LOC_Os03g48180 (Os03g0687000 protein) in Oryza sativa [Q6AVV6]

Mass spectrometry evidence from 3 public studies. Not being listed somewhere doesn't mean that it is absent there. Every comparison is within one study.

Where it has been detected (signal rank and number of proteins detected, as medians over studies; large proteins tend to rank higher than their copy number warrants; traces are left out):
  leaf (Oryza sativa with Magnaporthe oryzae); #580 of 2300 (1 study)
  shoot; #1500 of 4300 (1 study)
  shoot (Oryza sativa with Rhizoctonia solani); #1800 of 4300 (1 study)
  leaf; #1900 of 4500 (2 studies, 370 to 3500)

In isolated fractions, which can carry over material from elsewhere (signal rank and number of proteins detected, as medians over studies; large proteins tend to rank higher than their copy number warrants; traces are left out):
  shoot, extracellular vesicles; #340 of 3900 (1 study)
  shoot, extracellular vesicles (Oryza sativa with Rhizoctonia solani); #430 of 3300 (1 study)